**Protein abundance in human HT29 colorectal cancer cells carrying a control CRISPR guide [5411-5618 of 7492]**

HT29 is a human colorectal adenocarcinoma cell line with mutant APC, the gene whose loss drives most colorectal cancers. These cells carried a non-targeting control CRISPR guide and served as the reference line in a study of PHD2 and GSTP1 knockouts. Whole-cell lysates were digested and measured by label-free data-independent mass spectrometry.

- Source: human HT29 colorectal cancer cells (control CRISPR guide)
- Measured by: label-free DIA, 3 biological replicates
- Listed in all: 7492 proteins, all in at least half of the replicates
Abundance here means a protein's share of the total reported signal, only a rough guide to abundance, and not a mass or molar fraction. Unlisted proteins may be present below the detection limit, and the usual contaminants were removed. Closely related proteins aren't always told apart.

| rank | symbol | protein | abundance (ppm) | detected in |
| --- | --- | --- | --- | --- |
| 5411 | TTC14 | Tetratricopeptide repeat protein 14 | 5.8 | 3/3 |
| 5412 | EXOC1 | Exocyst complex component 1 | 5.8 | 3/3 |
| 5413 | LIMS1 | LIM and senescent cell antigen-like-containing domain protein 1 | 5.8 | 3/3 |
| 5414 | TADA3 | Transcriptional adapter 3 | 5.8 | 3/3 |
| 5415 | ZBTB7B | Zinc finger and BTB domain-containing protein 7B | 5.8 | 3/3 |
| 5416 | PRKAR2B | cAMP-dependent protein kinase type II-beta regulatory subunit | 5.8 | 3/3 |
| 5417 | ATF7IP | Activating transcription factor 7-interacting protein 1 | 5.8 | 3/3 |
| 5418 | PANK2 | Pantothenate kinase 2, mitochondrial | 5.8 | 3/3 |
| 5419 | FHIP2A | FHF complex subunit HOOK interacting protein 2A | 5.8 | 3/3 |
| 5420 | SETDB1 | Histone-lysine N-methyltransferase SETDB1 | 5.8 | 3/3 |
| 5421 | SAMD4B | Protein Smaug homolog 2 | 5.8 | 3/3 |
| 5422 | PHKA1 | Phosphorylase b kinase regulatory subunit alpha, skeletal muscle isoform | 5.7 | 3/3 |
| 5423 | KIF20B | Kinesin-like protein KIF20B | 5.7 | 3/3 |
| 5424 | CYB5R4 | Cytochrome b5 reductase 4 | 5.7 | 3/3 |
| 5425 | NDUFAF7 | Protein arginine methyltransferase NDUFAF7, mitochondrial | 5.7 | 3/3 |
| 5426 | RBM41 | RNA-binding protein 41 | 5.7 | 3/3 |
| 5427 | MAN1A2 | Mannosyl-oligosaccharide 1,2-alpha-mannosidase IB | 5.7 | 3/3 |
| 5428 | PCTP | Phosphatidylcholine transfer protein | 5.7 | 3/3 |
| 5429 | B3GNTL1 | Queuosine-tRNA galactosyltransferase | 5.7 | 3/3 |
| 5430 | MECR | Enoyl-[acyl-carrier-protein] reductase, mitochondrial | 5.7 | 3/3 |
| 5431 | SMC6 | Structural maintenance of chromosomes protein 6 | 5.7 | 3/3 |
| 5432 | GFPT2 | Glutamine--fructose-6-phosphate aminotransferase [isomerizing] 2 | 5.7 | 3/3 |
| 5433 | FAM83B | Protein FAM83B | 5.7 | 3/3 |
| 5434 | WEE1 | Wee1-like protein kinase | 5.7 | 3/3 |
| 5435 | CBR4 | 3-oxoacyl-[acyl-carrier-protein] reductase | 5.7 | 3/3 |
| 5436 | PTPN9 | Tyrosine-protein phosphatase non-receptor type 9 | 5.7 | 3/3 |
| 5437 | NHSL1 | NHS-like protein 1 | 5.7 | 3/3 |
| 5438 | CDYL | Chromodomain Y-like protein | 5.7 | 3/3 |
| 5439 | RBM23 | Probable RNA-binding protein 23 | 5.7 | 3/3 |
| 5440 | CBX2 | Chromobox protein homolog 2 | 5.7 | 3/3 |
| 5441 | ESPN | Espin | 5.7 | 3/3 |
| 5442 | CENPC | Centromere protein C | 5.7 | 3/3 |
| 5443 | FHL3 | Four and a half LIM domains protein 3 | 5.7 | 3/3 |
| 5444 | MIS12 | Protein MIS12 homolog | 5.6 | 3/3 |
| 5445 | NCKIPSD | NCK-interacting protein with SH3 domain | 5.6 | 3/3 |
| 5446 | CWC25 | Pre-mRNA-splicing factor CWC25 homolog | 5.6 | 3/3 |
| 5447 | WNK1 | Serine/threonine-protein kinase WNK1 | 5.6 | 3/3 |
| 5448 | BRPF1 | Peregrin | 5.6 | 3/3 |
| 5449 | GMIP | GEM-interacting protein | 5.6 | 3/3 |
| 5450 | NSMCE2 | E3 SUMO-protein ligase NSE2 | 5.6 | 3/3 |
| 5451 | MCL1 | Induced myeloid leukemia cell differentiation protein Mcl-1 | 5.6 | 3/3 |
| 5452 | CUEDC2 | CUE domain-containing protein 2 | 5.6 | 3/3 |
| 5453 | ANKRD13A | Ankyrin repeat domain-containing protein 13A | 5.6 | 3/3 |
| 5454 | ZHX2 | Zinc fingers and homeoboxes protein 2 | 5.6 | 3/3 |
| 5455 | PACS1 | Phosphofurin acidic cluster sorting protein 1 | 5.6 | 3/3 |
| 5456 | TRAPPC6B | Trafficking protein particle complex subunit 6B | 5.6 | 3/3 |
| 5457 | NSMCE4A | Non-structural maintenance of chromosomes element 4 homolog A | 5.6 | 3/3 |
| 5458 | FARP2 | FERM, ARHGEF and pleckstrin domain-containing protein 2 | 5.6 | 3/3 |
| 5459 | TXN2 | Thioredoxin, mitochondrial | 5.6 | 3/3 |
| 5460 | RBFA | Putative ribosome-binding factor A, mitochondrial | 5.6 | 3/3 |
| 5461 | ARL14EP | ARL14 effector protein | 5.6 | 3/3 |
| 5462 | PGS1 | CDP-diacylglycerol--glycerol-3-phosphate 3-phosphatidyltransferase, mitochondrial | 5.6 | 3/3 |
| 5463 | RPUSD4 | Pseudouridylate synthase RPUSD4, mitochondrial | 5.6 | 3/3 |
| 5464 | SEPTIN3 | Neuronal-specific septin-3 | 5.6 | 3/3 |
| 5465 | OSBPL5 | Oxysterol-binding protein-related protein 5 | 5.6 | 3/3 |
| 5466 | RXRB | Retinoic acid receptor RXR-beta | 5.6 | 3/3 |
| 5467 | TNPO2 | Transportin-2 | 5.6 | 3/3 |
| 5468 | TAF7 | Transcription initiation factor TFIID subunit 7 | 5.6 | 3/3 |
| 5469 | HTT | Huntingtin | 5.6 | 3/3 |
| 5470 | ARFRP1 | ADP-ribosylation factor-related protein 1 | 5.6 | 3/3 |
| 5471 | ZKSCAN1 | Zinc finger protein with KRAB and SCAN domains 1 | 5.6 | 3/3 |
| 5472 | PAPOLG | Poly(A) polymerase gamma | 5.6 | 3/3 |
| 5473 | MAOA | Amine oxidase [flavin-containing] A | 5.5 | 3/3 |
| 5474 | TMEM245 | Transmembrane protein 245 | 5.5 | 3/3 |
| 5475 | TMEM132A | Transmembrane protein 132A | 5.5 | 3/3 |
| 5476 | TAB2 | TGF-beta-activated kinase 1 and MAP3K7-binding protein 2 | 5.5 | 3/3 |
| 5477 | GLDC | Glycine dehydrogenase (decarboxylating), mitochondrial | 5.5 | 2/3 |
| 5478 | ZC3H18 | Zinc finger CCCH domain-containing protein 18 | 5.5 | 3/3 |
| 5479 | HOXC8/HOXB8 | Homeobox protein Hox-C8 | 5.5 | 3/3 |
| 5480 | PARP9 | Protein mono-ADP-ribosyltransferase PARP9 | 5.5 | 3/3 |
| 5481 | PML | Protein PML | 5.5 | 3/3 |
| 5482 | TOR1B | Torsin-1B | 5.5 | 3/3 |
| 5483 | TXNDC15 | Thioredoxin domain-containing protein 15 | 5.5 | 3/3 |
| 5484 | SHKBP1 | SH3KBP1-binding protein 1 | 5.5 | 3/3 |
| 5485 | MAGED1 | Melanoma-associated antigen D1 | 5.5 | 3/3 |
| 5486 | NCOA7 | Nuclear receptor coactivator 7 | 5.5 | 3/3 |
| 5487 | ALAD | Delta-aminolevulinic acid dehydratase | 5.5 | 3/3 |
| 5488 | EHBP1 | EH domain-binding protein 1 | 5.5 | 3/3 |
| 5489 | SOX13 | Transcription factor SOX-13 | 5.5 | 3/3 |
| 5490 | PGGT1B | Geranylgeranyl transferase type-1 subunit beta | 5.5 | 3/3 |
| 5491 | DSN1 | Kinetochore-associated protein DSN1 homolog | 5.5 | 3/3 |
| 5492 | CDC42EP2 | Cdc42 effector protein 2 | 5.5 | 3/3 |
| 5493 | MED27 | Mediator of RNA polymerase II transcription subunit 27 | 5.5 | 3/3 |
| 5494 | ARL6IP6 | ADP-ribosylation factor-like protein 6-interacting protein 6 | 5.5 | 3/3 |
| 5495 | MUL1 | Mitochondrial ubiquitin ligase activator of NFKB 1 | 5.4 | 3/3 |
| 5496 | GPAT4 | Glycerol-3-phosphate acyltransferase 4 | 5.4 | 3/3 |
| 5497 | POM121 | Nuclear envelope pore membrane protein POM 121 | 5.4 | 3/3 |
| 5498 | STBD1 | Starch-binding domain-containing protein 1 | 5.4 | 3/3 |
| 5499 | FBXO45 | F-box/SPRY domain-containing protein 1 | 5.4 | 3/3 |
| 5500 | CCNE2 | G1/S-specific cyclin-E2 | 5.4 | 3/3 |
| 5501 | MCM10 | Protein MCM10 homolog | 5.4 | 3/3 |
| 5502 | RTN4RL2 | Reticulon-4 receptor-like 2 | 5.4 | 3/3 |
| 5503 | CLDND1 | Claudin domain-containing protein 1 | 5.4 | 3/3 |
| 5504 | SFXN2 | Sideroflexin-2 | 5.4 | 3/3 |
| 5505 | FAM89A | Protein FAM89A | 5.4 | 3/3 |
| 5506 | STK10 | Serine/threonine-protein kinase 10 | 5.4 | 3/3 |
| 5507 | CD58 | Lymphocyte function-associated antigen 3 | 5.4 | 3/3 |
| 5508 | KDM3A | Lysine-specific demethylase 3A | 5.4 | 3/3 |
| 5509 | FAM171A2 | Protein FAM171A2 | 5.4 | 3/3 |
| 5510 | FBXO42 | F-box only protein 42 | 5.4 | 3/3 |
| 5511 | TCF3 | Transcription factor E2-alpha | 5.4 | 3/3 |
| 5512 | PDK3 | [Pyruvate dehydrogenase (acetyl-transferring)] kinase isozyme 3, mitochondrial | 5.3 | 3/3 |
| 5513 | OSBPL6 | Oxysterol-binding protein-related protein 6 | 5.3 | 3/3 |
| 5514 | PHC3 | Polyhomeotic-like protein 3 | 5.3 | 3/3 |
| 5515 | PIK3CA | Phosphatidylinositol 4,5-bisphosphate 3-kinase catalytic subunit alpha isoform | 5.3 | 3/3 |
| 5516 | ARG2 | Arginase-2, mitochondrial | 5.3 | 3/3 |
| 5517 | SOS1 | Son of sevenless homolog 1 | 5.3 | 3/3 |
| 5518 | ZNF217 | Zinc finger protein 217 | 5.3 | 3/3 |
| 5519 | ACSM3 | Acyl-coenzyme A synthetase ACSM3, mitochondrial | 5.3 | 3/3 |
| 5520 | SSH1 | Protein phosphatase Slingshot homolog 1 | 5.3 | 3/3 |
| 5521 | DPYSL5 | Dihydropyrimidinase-related protein 5 | 5.3 | 3/3 |
| 5522 | NCAPD3 | Condensin-2 complex subunit D3 | 5.3 | 3/3 |
| 5523 | TTC38 | Tetratricopeptide repeat protein 38 | 5.3 | 3/3 |
| 5524 | ALG6 | Dolichyl pyrophosphate Man9GlcNAc2 alpha-1,3-glucosyltransferase | 5.3 | 3/3 |
| 5525 | MOCS2 | Molybdopterin synthase catalytic subunit | 5.3 | 3/3 |
| 5526 | GEMIN8 | Gem-associated protein 8 | 5.3 | 3/3 |
| 5527 | MTARC1 | Mitochondrial amidoxime-reducing component 1 | 5.3 | 3/3 |
| 5528 | NCBP2AS2 | Protein NCBP2AS2 | 5.3 | 3/3 |
| 5529 | SIRT3 | NAD-dependent protein deacetylase sirtuin-3, mitochondrial | 5.3 | 3/3 |
| 5530 | DKK2 | Dickkopf-related protein 2 | 5.3 | 3/3 |
| 5531 | ATP13A3 | Polyamine-transporting ATPase 13A3 | 5.3 | 3/3 |
| 5532 | INPP4A | Inositol polyphosphate-4-phosphatase type I A | 5.3 | 3/3 |
| 5533 | MGAT1 | Alpha-1,3-mannosyl-glycoprotein 2-beta-N-acetylglucosaminyltransferase | 5.2 | 3/3 |
| 5534 | UBR1 | E3 ubiquitin-protein ligase UBR1 | 5.2 | 3/3 |
| 5535 | VHL | von Hippel-Lindau disease tumor suppressor | 5.2 | 3/3 |
| 5536 | SOWAHC | Ankyrin repeat domain-containing protein SOWAHC | 5.2 | 3/3 |
| 5537 | SLC25A25 | Mitochondrial adenyl nucleotide antiporter SLC25A25 | 5.2 | 3/3 |
| 5538 | MARF1 | Meiosis regulator and mRNA stability factor 1 | 5.2 | 3/3 |
| 5539 | CAMSAP3 | Calmodulin-regulated spectrin-associated protein 3 | 5.2 | 3/3 |
| 5540 | SLC43A3 | Equilibrative nucleobase transporter 1 | 5.2 | 3/3 |
| 5541 | LPGAT1 | Acyl-CoA:lysophosphatidylglycerol acyltransferase 1 | 5.2 | 3/3 |
| 5542 | ZNF609 | Zinc finger protein 609 | 5.2 | 3/3 |
| 5543 | BEND3 | BEN domain-containing protein 3 | 5.2 | 3/3 |
| 5544 | PAFAH2 | Platelet-activating factor acetylhydrolase 2, cytoplasmic | 5.2 | 3/3 |
| 5545 | MYD88 | Myeloid differentiation primary response protein MyD88 | 5.2 | 3/3 |
| 5546 | YIF1B | Protein YIF1B | 5.2 | 3/3 |
| 5547 | HDDC3 | Guanosine-3',5'-bis(diphosphate) 3'-pyrophosphohydrolase MESH1 | 5.2 | 3/3 |
| 5548 | PPM1D | Protein phosphatase 1D | 5.2 | 3/3 |
| 5549 | ZNF574 | Zinc finger protein 574 | 5.2 | 3/3 |
| 5550 | TLN2 | Talin-2 | 5.2 | 3/3 |
| 5551 | NAA40 | N-alpha-acetyltransferase 40 | 5.2 | 3/3 |
| 5552 | IRS2 | Insulin receptor substrate 2 | 5.2 | 3/3 |
| 5553 | MICALL2 | MICAL-like protein 2 | 5.2 | 3/3 |
| 5554 | ARHGAP11A | Rho GTPase-activating protein 11A | 5.2 | 3/3 |
| 5555 | BAP1 | Ubiquitin carboxyl-terminal hydrolase BAP1 | 5.2 | 3/3 |
| 5556 | PPCDC | Phosphopantothenoylcysteine decarboxylase | 5.2 | 3/3 |
| 5557 | PRSS8 | Prostasin | 5.1 | 3/3 |
| 5558 | RETREG2 | Reticulophagy regulator 2 | 5.1 | 3/3 |
| 5559 | USP37 | Ubiquitin carboxyl-terminal hydrolase 37 | 5.1 | 3/3 |
| 5560 | AGAP1 | Arf-GAP with GTPase, ANK repeat and PH domain-containing protein 1 | 5.1 | 3/3 |
| 5561 | AADAT | Kynurenine/alpha-aminoadipate aminotransferase, mitochondrial | 5.1 | 3/3 |
| 5562 | FBXO3 | F-box only protein 3 | 5.1 | 3/3 |
| 5563 | SYNGR1 | Synaptogyrin-1 | 5.1 | 3/3 |
| 5564 | PDSS2 | All trans-polyprenyl-diphosphate synthase PDSS2 | 5.1 | 3/3 |
| 5565 | EFCAB14 | EF-hand calcium-binding domain-containing protein 14 | 5.1 | 3/3 |
| 5566 | CKAP2L | Cytoskeleton-associated protein 2-like | 5.1 | 3/3 |
| 5567 | ESS2 | Splicing factor ESS-2 homolog | 5.1 | 3/3 |
| 5568 | IRX4 | Iroquois-class homeodomain protein IRX-4 | 5.1 | 3/3 |
| 5569 | SLC1A4 | Neutral amino acid transporter A | 5.1 | 3/3 |
| 5570 | PRKRIP1 | PRKR-interacting protein 1 | 5.1 | 3/3 |
| 5571 | POGK | Pogo transposable element with KRAB domain | 5.1 | 3/3 |
| 5572 | HSD17B8 | (3R)-3-hydroxyacyl-CoA dehydrogenase | 5.1 | 3/3 |
| 5573 | AJUBA | LIM domain-containing protein ajuba | 5 | 3/3 |
| 5574 | RANBP6 | Ran-binding protein 6 | 5 | 3/3 |
| 5575 | SGPP1 | Sphingosine-1-phosphate phosphatase 1 | 5 | 3/3 |
| 5576 | ARHGAP26 | Rho GTPase-activating protein 26 | 5 | 3/3 |
| 5577 | MAPK9 | Mitogen-activated protein kinase 9 | 5 | 3/3 |
| 5578 | TDP1 | Tyrosyl-DNA phosphodiesterase 1 | 5 | 3/3 |
| 5579 | AKIRIN2 | Akirin-2 | 5 | 3/3 |
| 5580 | KANSL1 | KAT8 regulatory NSL complex subunit 1 | 5 | 3/3 |
| 5581 | TBCEL | Tubulin-specific chaperone cofactor E-like protein | 5 | 3/3 |
| 5582 | HSCB | Iron-sulfur cluster co-chaperone protein HscB | 5 | 3/3 |
| 5583 | MAP3K7 | Mitogen-activated protein kinase kinase kinase 7 | 5 | 3/3 |
| 5584 | DNAJC15 | DnaJ homolog subfamily C member 15 | 5 | 3/3 |
| 5585 | ADCK1 | AarF domain-containing protein kinase 1 | 5 | 3/3 |
| 5586 | ATXN3 | Ataxin-3 | 5 | 3/3 |
| 5587 | WASH6P | WAS protein family homolog 6 | 5 | 3/3 |
| 5588 | MAD2L1BP | MAD2L1-binding protein | 5 | 3/3 |
| 5589 | AHCYL2 | Adenosylhomocysteinase 3 | 5 | 3/3 |
| 5590 | PRKCZ | Protein kinase C zeta type | 5 | 3/3 |
| 5591 | ARID4B | AT-rich interactive domain-containing protein 4B | 5 | 3/3 |
| 5592 | CYTH2 | Cytohesin-2 | 5 | 3/3 |
| 5593 | OTUD5 | OTU domain-containing protein 5 | 5 | 3/3 |
| 5594 | PCBD2 | Pterin-4-alpha-carbinolamine dehydratase 2 | 5 | 3/3 |
| 5595 | SCAP | Sterol regulatory element-binding protein cleavage-activating protein | 5 | 3/3 |
| 5596 | TAF1B | TATA box-binding protein-associated factor RNA polymerase I subunit B | 4.9 | 3/3 |
| 5597 | TRIM36 | E3 ubiquitin-protein ligase TRIM36 | 4.9 | 3/3 |
| 5598 | NHSL3 | NHS-like protein 3 | 4.9 | 3/3 |
| 5599 | CPA4 | Carboxypeptidase A4 | 4.9 | 3/3 |
| 5600 | TMEM181 | Transmembrane protein 181 | 4.9 | 3/3 |
| 5601 | AP4E1 | AP-4 complex subunit epsilon-1 | 4.9 | 3/3 |
| 5602 | PTTG1 | Securin | 4.9 | 3/3 |
| 5603 | CTC1 | CST complex subunit CTC1 | 4.9 | 3/3 |
| 5604 | UBL7 | Ubiquitin-like protein 7 | 4.9 | 3/3 |
| 5605 | GTSE1 | G2 and S phase-expressed protein 1 | 4.9 | 3/3 |
| 5606 | FKBP7 | Peptidyl-prolyl cis-trans isomerase FKBP7 | 4.9 | 3/3 |
| 5607 | TPRN | Taperin | 4.9 | 3/3 |
| 5608 | ADAT3 | Probable inactive tRNA-specific adenosine deaminase-like protein 3 | 4.9 | 3/3 |
| 5609 | ZC3H4 | Zinc finger CCCH domain-containing protein 4 | 4.9 | 3/3 |
| 5610 | ULBP3 | UL16-binding protein 3 | 4.9 | 3/3 |
| 5611 | SIVA1 | Apoptosis regulatory protein Siva | 4.9 | 3/3 |
| 5612 | CNTNAP1 | Contactin-associated protein 1 | 4.9 | 3/3 |
| 5613 | TMUB2 | Transmembrane and ubiquitin-like domain-containing protein 2 | 4.9 | 3/3 |
| 5614 | CCDC50 | Coiled-coil domain-containing protein 50 | 4.9 | 3/3 |
| 5615 | MED6 | Mediator of RNA polymerase II transcription subunit 6 | 4.8 | 3/3 |
| 5616 | CLYBL | Citramalyl-CoA lyase, mitochondrial | 4.8 | 3/3 |
| 5617 | AIRIM | AFG2-interacting ribosome maturation factor | 4.8 | 3/3 |
| 5618 | ACVR1 | Activin receptor type-1 | 4.8 | 3/3 |